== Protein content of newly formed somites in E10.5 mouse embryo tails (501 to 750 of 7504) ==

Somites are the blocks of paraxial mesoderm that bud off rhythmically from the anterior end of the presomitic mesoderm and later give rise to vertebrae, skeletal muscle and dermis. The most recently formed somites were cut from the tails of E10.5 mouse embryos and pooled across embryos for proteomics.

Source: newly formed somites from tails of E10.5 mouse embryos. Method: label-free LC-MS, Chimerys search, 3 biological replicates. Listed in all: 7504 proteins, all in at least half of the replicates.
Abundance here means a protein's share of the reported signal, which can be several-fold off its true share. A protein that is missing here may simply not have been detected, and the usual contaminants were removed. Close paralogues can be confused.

  Txnl1 – Putative uncharacterized protein — 0.038%
  Smc3 – Structural maintenance of chromosomes protein — 0.038%
  Rbm39 – RNA-binding protein 39 — 0.038%
  Cnn3 – Calponin-3 — 0.038%
  Septin9 – Septin-9 — 0.038%
  Lamb1 – Laminin B1 subunit 1 — 0.038%
  Vcan – Versican core protein — 0.038%
  Ctnna1 – Catenin alpha-1 — 0.038%
  Puf60 – Poly(U)-binding-splicing factor PUF60 — 0.038%
  Ilf2 – Putative uncharacterized protein — 0.038%
  Ncapd2 – Condensin complex subunit 1 — 0.037%
  H2az2 – Histone H2A — 0.037%
  Cnot1 – CCR4-NOT transcription complex subunit 1 — 0.037%
  Clic4 – Chloride intracellular channel protein 4 — 0.037%
  Ahsa1 – Putative uncharacterized protein — 0.037%
  Uba2 – SUMO-activating enzyme subunit 2 — 0.037%
  Cnbp – CCHC-type zinc finger nucleic acid binding protein — 0.037%
  Actr3 – Putative uncharacterized protein — 0.037%
  Luc7l2 – Putative RNA-binding protein Luc7-like 2 — 0.037%
  Mars1 – Methionine--tRNA ligase, cytoplasmic — 0.037%
  Pafah1b1 – Platelet-activating factor acetylhydrolase IB subunit beta — 0.037%
  Sars – Serine--tRNA ligase, cytoplasmic — 0.037%
  Ezr – Ezrin — 0.037%
  Rrm2 – Ribonucleoside-diphosphate reductase subunit M2 — 0.037%
  Glrx3 – Glutaredoxin-3 — 0.037%
  Eif5 – Eukaryotic translation initiation factor 5 — 0.036%
  Farsb – Phenylalanine--tRNA ligase beta subunit — 0.036%
  Ndufs1 – NADH-ubiquinone oxidoreductase 75 kDa subunit, mitochondrial — 0.036%
  Etf1 – Putative uncharacterized protein — 0.036%
  Thrap3 – Thyroid hormone receptor-associated protein 3 — 0.036%
  Gm10073 – Uncharacterized protein — 0.036%
  Txndc5 – Thioredoxin domain-containing protein 5 — 0.036%
  Dek – Protein DEK — 0.036%
  Macroh2a1 – Core histone macro-H2A.1 — 0.036%
  Ckap5 – Cytoskeleton-associated protein 5 — 0.036%
  Hmgb3 – High mobility group protein B3 — 0.035%
  Ppp2cb – Serine/threonine-protein phosphatase 2A catalytic subunit beta isoform — 0.035%
  Ipo9 – Importin-9 — 0.035%
  Nsun2 – Uncharacterized protein — 0.035%
  Bub3 – Mitotic checkpoint protein BUB3 — 0.035%
  Crabp1 – Cellular retinoic acid-binding protein 1 — 0.035%
  Psmb6 – Proteasome subunit beta type-6 — 0.035%
  Psma3 – Proteasome subunit alpha type — 0.035%
  Eif4b – Putative uncharacterized protein — 0.035%
  Dpp3 – Dipeptidyl peptidase 3 — 0.035%
  Rpl36a – Large ribosomal subunit protein eL42 — 0.035%
  Prmt5 – Protein arginine N-methyltransferase 5 — 0.035%
  Tmem201 – Transmembrane protein 201 — 0.034%
  Acin1 – Apoptotic chromatin condensation inducer in the nucleus — 0.034%
  Afdn – Afadin — 0.034%
  Rps26 – Small ribosomal subunit protein eS26 — 0.034%
  Gnb2 – Guanine nucleotide-binding protein G(I)/G(S)/G(T) subunit beta-2 — 0.034%
  Cat – Catalase — 0.034%
  Hnrnpul2 – Heterogeneous nuclear ribonucleoprotein U-like protein 2 — 0.034%
  Esd – S-formylglutathione hydrolase — 0.034%
  Ap1b1 – AP-1 complex subunit beta-1 — 0.034%
  Nutf2 – Nuclear transport factor 2 — 0.034%
  Arpc2 – Actin-related protein 2/3 complex subunit 2 — 0.034%
  Kif5b – Kinesin-1 heavy chain — 0.034%
  NID-2 – Nidogen-2 — 0.034%
  Plec – Plectin 3 — 0.034%
  Myef2 – Myelin expression factor 2 — 0.034%
  Fubp3 – Far upstream element (FUSE)-binding protein 3 — 0.034%
  Usp5 – Ubiquitinyl hydrolase 1 — 0.034%
  Psmb2 – Proteasome subunit beta type-2 — 0.033%
  Polr2a – DNA-directed RNA polymerase II subunit RPB1 — 0.033%
  Ogdh – 2-oxoglutarate dehydrogenase complex component E1 — 0.033%
  Ubr4 – E3 ubiquitin-protein ligase UBR4 — 0.033%
  Ap2b1 – AP complex subunit beta — 0.033%
  Dnajc7 – Putative uncharacterized protein — 0.033%
  Uggt1 – UDP-glucose:glycoprotein glucosyltransferase 1 — 0.033%
  Fdps – Farnesyl pyrophosphate synthase — 0.033%
  Gstp1 – Glutathione S-transferase P 1 — 0.033%
  Hadha – Trifunctional enzyme subunit alpha, mitochondrial — 0.033%
  Dut – Deoxyuridine 5'-triphosphate nucleotidohydrolase — 0.033%
  Rps15 – Small ribosomal subunit protein uS19 — 0.033%
  Ctnnb1 – Catenin beta-1 — 0.033%
  Atp5pd – ATP synthase peripheral stalk subunit d, mitochondrial — 0.033%
  Cops4 – COP9 (Constitutive photomorphogenic) homolog, subunit 4 (Arabidopsis thaliana) — 0.033%
  H2ac13 – Histone H2A type 1-I — 0.033%
  Ubfd1 – Ubiquitin domain-containing protein UBFD1 — 0.033%
  Nup98 – Nuclear pore complex protein Nup98-Nup96 — 0.032%
  Dnaja1 – DnaJ homolog subfamily A member 1 — 0.032%
  Lmnb2 – Lamin-B2 — 0.032%
  Copg1 – Coatomer subunit gamma-1 — 0.032%
  Nup205 – MCG21756, isoform CRA_a — 0.032%
  Got1 – Aspartate aminotransferase, cytoplasmic — 0.032%
  Acat2 – Acetyl-CoA acetyltransferase, cytosolic — 0.032%
  U2af2 – Splicing factor U2AF 65 kDa subunit — 0.032%
  Ccar2 – Cell cycle and apoptosis regulator protein 2 — 0.032%
  Uhrf1 – E3 ubiquitin-protein ligase UHRF1 — 0.032%
  Atp5po – ATP synthase peripheral stalk subunit OSCP, mitochondrial — 0.032%
  Tra2b – Transformer-2 protein homolog beta — 0.032%
  Mapre1 – Microtubule-associated protein, RP/EB family, member 1 — 0.032%
  Mtrex – Exosome RNA helicase MTR4 — 0.032%
  Tmpo – Lamina-associated polypeptide 2, isoforms alpha/zeta — 0.032%
  Abce1 – ATP-binding cassette sub-family E member 1 — 0.031%
  Wars1 – Putative uncharacterized protein — 0.031%
  Sarnp – SAP domain-containing ribonucleoprotein — 0.031%
  Blmh – Bleomycin hydrolase — 0.031%
  Nars1 – Asparagine--tRNA ligase, cytoplasmic — 0.031%
  Ap2a1 – AP-2 complex subunit alpha-1 — 0.031%
  Tcerg1 – MCG127945, isoform CRA_a — 0.031%
  Rrp12 – RRP12-like protein — 0.031%
  Prps1l3 – Phosphoribosyl pyrophosphate synthetase 1-like 3 — 0.031%
  Arid1a – AT-rich interactive domain-containing protein 1A — 0.031%
  Eif5a – Eukaryotic translation initiation factor 5A-1 — 0.031%
  Epb41l3 – 130kDa Protein 4.1B MEF cell isoform — 0.031%
  Tbca – Tubulin-specific chaperone A — 0.031%
  Son – Protein SON — 0.031%
  Psma5 – Proteasome subunit alpha type — 0.031%
  Nop58 – Nucleolar protein 58 — 0.031%
  Cdc5l – Cell division cycle 5-like protein — 0.031%
  Tjp1 – Tight junction protein ZO-1 — 0.031%
  Cul1 – Cullin-1 — 0.031%
  Tln2 – Talin-2 — 0.03%
  Khdrbs1 – KH domain-containing, RNA-binding, signal transduction-associated protein 1 — 0.03%
  Ldhb – L-lactate dehydrogenase B chain — 0.03%
  Psma2 – Proteasome subunit alpha type — 0.03%
  Nup155 – Nucleoporin 155 — 0.03%
  Rac1 – Putative uncharacterized protein — 0.03%
  Ctnnd1 – Catenin delta-1 — 0.03%
  Mta1 – Metastasis-associated protein MTA1 isoform 6 — 0.03%
  Otub1 – Ubiquitin thioesterase OTUB1 — 0.03%
  Iws1 – Protein IWS1 homolog — 0.03%
  Dynll1 – Dynein light chain 1, cytoplasmic — 0.03%
  Glo1 – Lactoylglutathione lyase — 0.03%
  Hcfc1 – Host cell factor 1 — 0.03%
  Ipo4 – Importin-4 — 0.03%
  Ckap4 – Cytoskeleton-associated protein 4 — 0.03%
  Anxa6 – Annexin — 0.03%
  Rpa1 – Replication protein A 70 kDa DNA-binding subunit — 0.03%
  Sf3a3 – Splicing factor 3A subunit 3 — 0.029%
  Lrp1 – Low density lipoprotein receptor-related protein 1 — 0.029%
  Glod4 – Glyoxalase domain-containing protein 4 — 0.029%
  Smu1 – WD40 repeat-containing protein SMU1 — 0.029%
  Hnrnpr – Heterogeneous nuclear ribonucleoprotein Q — 0.029%
  Eif3g – Eukaryotic translation initiation factor 3 subunit G — 0.029%
  Psmb7 – Proteasome subunit beta type-7 — 0.029%
  Rad23b – UV excision repair protein RAD23 homolog B — 0.029%
  aco1 – Aconitate hydratase — 0.029%
  Prkcsh – Protein kinase C substrate 80K-H, isoform CRA_b — 0.029%
  Npepps – Puromycin-sensitive aminopeptidase — 0.029%
  Acaca – Acetyl-CoA carboxylase 1 — 0.029%
  Hint1 – Adenosine 5'-monophosphoramidase HINT1 — 0.029%
  Ddx19a – ATP-dependent RNA helicase DDX19A — 0.029%
  Krt19 – Keratin, type I cytoskeletal 19 — 0.028%
  Cenpf – LEK1 — 0.028%
  Mdn1 – Midasin — 0.028%
  Nsfl1c – Putative uncharacterized protein — 0.028%
  Csnk2a1 – Casein kinase II subunit alpha — 0.028%
  Nup133 – Nuclear pore complex protein Nup133 — 0.028%
  Idh3a – Isocitrate dehydrogenase — 0.028%
  Map4 – Microtubule-associated protein 4 — 0.028%
  Polr2b – DNA-directed RNA polymerase II subunit RPB2 — 0.028%
  Hnrnpll – Heterogeneous nuclear ribonucleoprotein L-like — 0.028%
  Cttn – Src substrate cortactin — 0.028%
  Snw1 – SNW domain-containing protein 1 — 0.028%
  Elp2 – Elongator complex protein 2 — 0.028%
  Eif2s2 – Eif2s2 protein — 0.028%
  Ube2i – SUMO-conjugating enzyme UBC9 — 0.028%
  Dnmt3a – DNA (cytosine-5)-methyltransferase 3A — 0.028%
  Pnp – Purine nucleoside phosphorylase — 0.028%
  Nrd1 – Nardilysin, N-arginine dibasic convertase, NRD convertase 1 — 0.028%
  Usp47 – Ubiquitin carboxyl-terminal hydrolase 47 — 0.027%
  Ktn1 – Kinectin — 0.027%
  Grb10 – Growth factor receptor-bound protein 10 — 0.027%
  Abcf2 – ATP-binding cassette sub-family F member 2 — 0.027%
  Iqgap1 – Ras GTPase-activating-like protein IQGAP1 — 0.027%
  Vps35 – Vacuolar protein sorting-associated protein 35 — 0.027%
  Syne2 – Nesprin-2 — 0.027%
  Galk1 – Galactokinase 1 — 0.027%
  Dbn1 – Putative uncharacterized protein — 0.027%
  Psmd7 – 26S proteasome non-ATPase regulatory subunit 7 — 0.027%
  Hsd17b10 – 17beta-hydroxysteroid dehydrogenase type 10/short chain L-3-hydroxyacyl-CoA dehydrogenase — 0.027%
  Marcks – 80K protein — 0.027%
  Eif4h – Putative uncharacterized protein — 0.027%
  Apex1 – DNA-(apurinic or apyrimidinic site) lyase — 0.027%
  Uqcrc1 – Putative uncharacterized protein — 0.027%
  Pafah1b3 – Platelet-activating factor acetylhydrolase, isoform 1b, alpha1 subunit, isoform CRA_a — 0.027%
  Aldh18a1 – Putative uncharacterized protein — 0.027%
  Cotl1 – Coactosin-like protein — 0.027%
  Uaca – Uveal autoantigen with coiled-coil domains and ankyrin repeats — 0.027%
  Dld – Dihydrolipoyl dehydrogenase, mitochondrial — 0.027%
  Prrc2c – Protein PRRC2C — 0.027%
  Dbi – Acyl-CoA-binding protein — 0.027%
  Gm20431 – Predicted gene 20431 — 0.027%
  Capzb – Capping protein (Actin filament) muscle Z-line, beta — 0.027%
  Gnai2 – Guanine nucleotide-binding protein G(i) subunit alpha-2 — 0.027%
  Mtap – S-methyl-5'-thioadenosine phosphorylase — 0.027%
  Atp6v1a – V-type proton ATPase catalytic subunit A — 0.027%
  Sumo3 – Small ubiquitin-related modifier 3 — 0.027%
  Psmb4 – Proteasome subunit beta type-4 — 0.026%
  Skp1 – Putative uncharacterized protein — 0.026%
  Snrpd1 – Small nuclear ribonucleoprotein Sm D1 — 0.026%
  Ola1 – Obg-like ATPase 1 — 0.026%
  Adprh – ADP-ribosylhydrolase ARH1 — 0.026%
  Ogt – UDP-N-acetylglucosamine--peptide N-acetylglucosaminyltransferase 110 kDa subunit — 0.026%
  Snrpe – Small nuclear ribonucleoprotein E — 0.026%
  U2af1 – MCG14259, isoform CRA_a — 0.026%
  Rpl22l1 – Ribosomal protein eL22-like 1 — 0.026%
  Dstn – Destrin — 0.026%
  Rrbp1 – Ribosome-binding protein 1 — 0.026%
  Csrp2 – Cysteine and glycine-rich protein 2 — 0.026%
  Cox4i1 – Cytochrome c oxidase subunit 4 isoform 1, mitochondrial — 0.026%
  Sub1 – Activated RNA polymerase II transcriptional coactivator p15 — 0.026%
  Tfrc – Transferrin receptor protein 1 — 0.026%
  Yars – Tyrosine--tRNA ligase — 0.026%
  Cyfip1 – Cytoplasmic FMR1-interacting protein 1 — 0.026%
  Fxr1 – RNA-binding protein FXR1 — 0.026%
  Hapln1 – Hyaluronan and proteoglycan link protein 1 — 0.026%
  Ehd1 – EH-domain containing 1 — 0.025%
  Plaa – Phospholipase A-2-activating protein — 0.025%
  Nudt21 – Cleavage and polyadenylation specificity factor subunit 5 — 0.025%
  Usp9x – Ubiquitin carboxyl-terminal hydrolase 9X — 0.025%
  Glud1 – Glutamate dehydrogenase 1, mitochondrial — 0.025%
  Hars – Histidine--tRNA ligase, cytoplasmic — 0.025%
  Sugt1 – Protein SGT1 homolog — 0.025%
  Ralgapb – Ral GTPase-activating protein subunit beta — 0.025%
  Pgm1 – Pgm2 protein — 0.025%
  Kif15 – Kinesin-like protein KIF15 — 0.025%
  Smchd1 – Structural maintenance of chromosomes flexible hinge domain-containing protein 1 — 0.025%
  Mapk1 – Mitogen-activated protein kinase 1 — 0.025%
  Echs1 – Enoyl-CoA hydratase, mitochondrial — 0.025%
  Anp32e – Acidic leucine-rich nuclear phosphoprotein 32 family member E — 0.025%
  Pdlim5 – PDZ and LIM domain protein 5 — 0.025%
  Api5 – Putative uncharacterized protein — 0.025%
  Ppp2r1b – Serine/threonine-protein phosphatase 2A 65 kDa regulatory subunit A beta isoform — 0.025%
  Sdhb – Succinate dehydrogenase [ubiquinone] iron-sulfur subunit, mitochondrial — 0.025%
  Eif5b – Eukaryotic translation initiation factor 5B — 0.025%
  Cops2 – Putative uncharacterized protein — 0.025%
  Coro1c – Coronin — 0.024%
  G6pdx – Glucose-6-phosphate 1-dehydrogenase X — 0.024%
  Sec31a – Protein transport protein Sec31A — 0.024%
  Usp14 – Ubiquitin carboxyl-terminal hydrolase 14 — 0.024%
  Dkc1 – Putative uncharacterized protein — 0.024%
  Pxdn – MKIAA0230 protein — 0.024%
  Ppat – Amidophosphoribosyltransferase — 0.024%
  Antxr1 – Anthrax toxin receptor 1 — 0.024%
  Cdc42 – Cell division control protein 42 homolog — 0.024%
  Ebna1bp2 – Probable rRNA-processing protein EBP2 — 0.024%
  H1-0 – Histone H1.0 — 0.024%
  Cul4b – Cullin-4B — 0.024%
  Pold1 – DNA polymerase delta catalytic subunit — 0.024%
  Pdap1 – PDGFA associated protein 1 — 0.024%
  Ide – Insulin degrading enzyme — 0.024%
  Sf1 – Splicing factor 1 — 0.024%
  Pnn – Pinin — 0.024%
  Ddx6 – Probable ATP-dependent RNA helicase DDX6 — 0.024%
  Supt5h – Transcription elongation factor SPT5 — 0.024%